Title: Saccharomyces cerevisiae TIF4632 (Eukaryotic initiation factor 4F subunit p130)

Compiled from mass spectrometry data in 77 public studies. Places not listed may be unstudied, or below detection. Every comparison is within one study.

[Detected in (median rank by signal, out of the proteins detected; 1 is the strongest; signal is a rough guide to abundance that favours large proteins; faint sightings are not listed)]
- cultured cells  rank 1100 of 3300 (68 studies, middle half 870 to 1300)
- meiotic cells  rank 1200 of 2600 (1 study)
- colonies  rank 1200 of 2500 (1 study)

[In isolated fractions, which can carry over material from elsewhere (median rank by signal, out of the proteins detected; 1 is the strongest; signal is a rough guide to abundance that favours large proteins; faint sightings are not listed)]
- cultured cells, crude membranes  rank 160 of 3500 (1 study)
- cultured cells, chromatin  rank 520 of 4300 (2 studies, 330 to 710)
- cultured cells, 78,000 g pellet  rank 650 of 2800 (1 study)
- cultured cells, insoluble fraction  rank 730 of 3200 (2 studies, 710 to 750)
- cultured cells, vacuoles  rank 610 of 2100 (1 study)
- cultured cells, 12,000 g pellet  rank 870 of 3600 (1 study)
- cultured cells, 6,000 g pellet  rank 940 of 4000 (1 study)
- cultured cells, carbonate-washed membranes  rank 810 of 2900 (1 study)
- cultured cells, 24,000 g pellet  rank 900 of 3400 (1 study)
- cultured cells, 1,000 g pellet  rank 970 of 3900 (1 study)
- cultured cells, 3,000 g pellet  rank 1000 of 3900 (1 study)

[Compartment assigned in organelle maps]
- cytosol  yeast cells

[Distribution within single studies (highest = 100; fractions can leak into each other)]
- fractions of cultured cells: crude membranes 100, whole 80, carbonate-washed membranes 30, ER membranes, Rtn1 immunoisolation 28
- fractions of cultured cells: 30 kDa filter retentate 100, 50 kDa filter retentate 72, 100 kDa filter retentate 33
- fractions of cultured cells: 3,000 g pellet 100, 1,000 g pellet 98, 6,000 g pellet 95, 12,000 g pellet 78, down to cytosol 28

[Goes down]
- 42 °C for 60 min vs 25 °C, Hsf1-depleted Msn2/4-deleted cells, in Saccharomyces cerevisiae cells: 1.7× (n=3)
- 37 °C for 60 min vs 25 °C, Hsf1-depleted Msn2/4-deleted cells, in Saccharomyces cerevisiae cells: 1.5× (n=3)
- Hsf1 depletion with Msn2/Msn4 deletion vs wild type, at 37 °C for 60 min, in Saccharomyces cerevisiae cells: 2.2× (n=3)

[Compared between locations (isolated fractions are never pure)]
- Elo3-isolated ER membranes vs whole cell lysate, in Saccharomyces cerevisiae cells expressing Elo3 bait grown in SCD complete medium: 1.6× lower (n=3)
- Rtn1-isolated ER membranes vs whole cell lysate, in Saccharomyces cerevisiae cells expressing Rtn1 bait grown in SCD complete medium: 2× lower (n=3)

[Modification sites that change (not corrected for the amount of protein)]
- S185 and/or S187 and/or T189 phosphorylation (P39936): 8 days of starvation vs exponential growth, both untreated, in Saccharomyces cerevisiae cells grown in SD medium: quantified only in day 8 untreated (n=3)
- S322 phosphorylation (P39936): rapamycin for 1 h vs untreated, in npr1 deletion cells, in Saccharomyces cerevisiae cells grown in synthetic dextrose complete medium: 1.8× higher (n=3)
- S474 phosphorylation (P39936): rapamycin for 1 h vs untreated, in npr1 deletion cells, in Saccharomyces cerevisiae cells grown in synthetic dextrose complete medium: 2.4× higher (n=3)
- S476 phosphorylation (P39936): rapamycin for 1 h vs untreated, in npr1 deletion cells, in Saccharomyces cerevisiae cells grown in synthetic dextrose complete medium: 8.5× higher (n=3)
- S476 phosphorylation (P39936): nitrogen starvation vs exponential growth, wild type, in Saccharomyces cerevisiae wild-type cells grown in synthetic dextrose complete medium: 6.9× higher (n=6)
- S484 phosphorylation (P39936): nitrogen starvation vs exponential growth, wild type, in Saccharomyces cerevisiae wild-type cells grown in synthetic dextrose complete medium: 3.8× higher (n=6)
- S485 phosphorylation (P39936): nitrogen starvation vs exponential growth, wild type, in Saccharomyces cerevisiae wild-type cells grown in synthetic dextrose complete medium: 3.9× higher (n=6)
- S486 phosphorylation (P39936): rapamycin for 1 h vs untreated, in npr1 deletion cells, in Saccharomyces cerevisiae cells grown in synthetic dextrose complete medium: 5.8× higher (n=3)
- S486 phosphorylation (P39936): nitrogen starvation vs exponential growth, wild type, in Saccharomyces cerevisiae wild-type cells grown in synthetic dextrose complete medium: 4× higher (n=6)
- S490 phosphorylation (P39936): rapamycin for 1 h vs untreated, in npr1 deletion cells, in Saccharomyces cerevisiae cells grown in synthetic dextrose complete medium: 6.9× higher (n=3)
- S490 phosphorylation (P39936): nitrogen starvation vs exponential growth, wild type, in Saccharomyces cerevisiae wild-type cells grown in synthetic dextrose complete medium: 4.9× higher (n=6)
- S503 phosphorylation (P39936): nitrogen starvation vs exponential growth, wild type, in Saccharomyces cerevisiae wild-type cells grown in synthetic dextrose complete medium: 4.7× higher (n=6)
- S74 phosphorylation (P39936): nitrogen starvation vs exponential growth, wild type, in Saccharomyces cerevisiae wild-type cells grown in synthetic dextrose complete medium: 2.5× higher (n=6)
- S845 phosphorylation (P39936): nitrogen starvation vs exponential growth, wild type, in Saccharomyces cerevisiae wild-type cells grown in synthetic dextrose complete medium: 7.1× higher (n=6)
- S845 phosphorylation (P39936): starvation vs exponential growth, in Saccharomyces cerevisiae BY4741 cells: 13× higher (n=2)
- S853 phosphorylation (P39936): nitrogen starvation vs exponential growth, wild type, in Saccharomyces cerevisiae wild-type cells grown in synthetic dextrose complete medium: 9.3× higher (n=6)
- S853 phosphorylation (P39936): starvation vs exponential growth, in Saccharomyces cerevisiae BY4741 cells: 6.1× higher (n=2)
- S872 phosphorylation (P39936): nitrogen starvation vs exponential growth, wild type, in Saccharomyces cerevisiae wild-type cells grown in synthetic dextrose complete medium: 1.6× higher (n=6)
- S872 phosphorylation (P39936): starvation vs exponential growth, in Saccharomyces cerevisiae BY4741 cells: 6.3× higher (n=2)
- S875 phosphorylation (P39936): nitrogen starvation vs exponential growth, wild type, in Saccharomyces cerevisiae wild-type cells grown in synthetic dextrose complete medium: 9.3× higher (n=6)
- S880 phosphorylation (P39936): rapamycin for 1 h vs untreated, in npr1 deletion cells, in Saccharomyces cerevisiae cells grown in synthetic dextrose complete medium: 9× higher (n=3)
- S880 phosphorylation (P39936): nitrogen starvation vs exponential growth, wild type, in Saccharomyces cerevisiae wild-type cells grown in synthetic dextrose complete medium: 8× higher (n=6)
- T156 phosphorylation (P39936): nitrogen starvation vs exponential growth, wild type, in Saccharomyces cerevisiae wild-type cells grown in synthetic dextrose complete medium: 5.8× lower (n=6)
- T189 phosphorylation (P39936): rapamycin for 1 h vs untreated, in npr1 deletion cells, in Saccharomyces cerevisiae cells grown in synthetic dextrose complete medium: 2.6× higher (n=3)
- T189 phosphorylation (P39936): nocodazole mitotic arrest (90 min) vs early S-phase (30 min) after release from G1, in W303 Saccharomyces cerevisiae cells synchronized in G1 with alpha factor and released: 1.7× lower (n=3)
- T189 phosphorylation (P39936): nitrogen starvation vs exponential growth, wild type, in Saccharomyces cerevisiae wild-type cells grown in synthetic dextrose complete medium: 2.1× higher (n=6)
- T196 phosphorylation (P39936): rapamycin for 1 h vs untreated, in npr1 deletion cells, in Saccharomyces cerevisiae cells grown in synthetic dextrose complete medium: 2.8× higher (n=3)
- T196 phosphorylation (P39936): nocodazole mitotic arrest (90 min) vs early S-phase (30 min) after release from G1, in W303 Saccharomyces cerevisiae cells synchronized in G1 with alpha factor and released: 1.7× lower (n=3)
- T196 phosphorylation (P39936): nitrogen starvation vs exponential growth, wild type, in Saccharomyces cerevisiae wild-type cells grown in synthetic dextrose complete medium: 1.8× higher (n=6)
- T196 phosphorylation (P39936): starvation vs exponential growth, in Saccharomyces cerevisiae BY4741 cells: 3.7× higher (n=2)
- T868 phosphorylation (P39936): rim15 deletion vs wild type, both treated with rapamycin for 1 h, in Saccharomyces cerevisiae cells grown in synthetic dextrose complete medium: 4.2× higher (n=3)
- T868 phosphorylation (P39936): nitrogen starvation vs exponential growth, wild type, in Saccharomyces cerevisiae wild-type cells grown in synthetic dextrose complete medium: 8.8× higher (n=6)